CCT1 – T-complex protein 1 subunit alpha in Drosophila melanogaster [P12613]

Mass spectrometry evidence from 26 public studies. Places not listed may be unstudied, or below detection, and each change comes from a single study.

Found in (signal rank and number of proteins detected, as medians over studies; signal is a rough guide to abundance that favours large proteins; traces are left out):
• preblastoderm embryo extract: no. 24 of 2500 (1 study)
• S2R+ cells: no. 110 of 4200 (1 study)
• S2 cells (Drosophila melanogaster with Cricket paralysis virus): no. 93 of 1400 (1 study)
• S2 cells: no. 95 of 1400 (1 study)
• testis: no. 210 of 5700 (1 study)
• embryo: no. 130 of 1600 (1 study)
• trachea: no. 140 of 700 (1 study)
• prepupa: no. 540 of 6900 (1 study)
• larva: no. 690 of 5100 (2 studies, 410 to 970)
• whole body: no. 630 of 3100 (3 studies, 430 to 960)
• head: no. 770 of 4600 (4 studies, 190 to 1100)
• flight muscle: no. 550 of 2200 (1 study)
• midgut: no. 660 of 1400 (3 studies, 360 to 760)

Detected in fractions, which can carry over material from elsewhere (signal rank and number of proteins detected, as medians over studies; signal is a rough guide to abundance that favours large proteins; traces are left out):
• ovarian somatic cells, chromatin: no. 35 of 690 (1 study)
• S2 cells, lipid droplets: no. 180 of 4100 (1 study)
• L2-4 cells, cytoplasm: no. 180 of 3300 (1 study)
• L2-4 cells, soluble nuclear extract: no. 210 of 3800 (1 study)
• L2-4 cells, membranes: no. 220 of 3900 (1 study)
• L2-4 cells, chromatin: no. 300 of 3400 (1 study)
• L2-4 cells, final pellet: no. 540 of 3300 (1 study)
• brain, mitochondria: no. 430 of 2000 (1 study)
• Kc167 cells, nucleus: no. 650 of 3600 (1 study)

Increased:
• P. entomophila infection (16 h) vs uninfected — dissected guts of adult female Drosophila melanogaster — 1.5× (n=5)

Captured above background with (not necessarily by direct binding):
• Golgi Mgat2-TurboID vs cytosolic V5-TurboID labeling — NeutrAvidin pull-downs of biotinylated proteins from fat body of Drosophila melanogaster larvae 0 h after wing imaginal disc ablation — 2.2× (n=3)
• anti-dCoREST pull-down vs IgG control — anti-dCoREST pull-downs from nuclear extracts of Drosophila melanogaster S2 cells — 8.4× (n=4)

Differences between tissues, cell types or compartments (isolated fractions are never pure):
• jump muscle vs flight muscle — Drosophila melanogaster — 1.5× higher (n=2)